# LOC100796009 (Formate dehydrogenase, mitochondrial) in Glycine max [I1N5R9]

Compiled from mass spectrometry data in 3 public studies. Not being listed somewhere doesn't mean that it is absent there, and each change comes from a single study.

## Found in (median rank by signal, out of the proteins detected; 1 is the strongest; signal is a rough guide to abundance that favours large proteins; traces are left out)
- tofu [#73 of 1300 (1 study)]
- miso (microbial community with Glycine max) [#89 of 1200 (1 study)]
- root [#270 of 5500 (1 study)]
- tempeh (microbial community with Glycine max) [#220 of 1100 (1 study)]
- radicle [#970 of 3100 (1 study)]

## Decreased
- radicles of germinating soybean seeds; 50 mM CaCl2 vs water: 4.7× (n=3)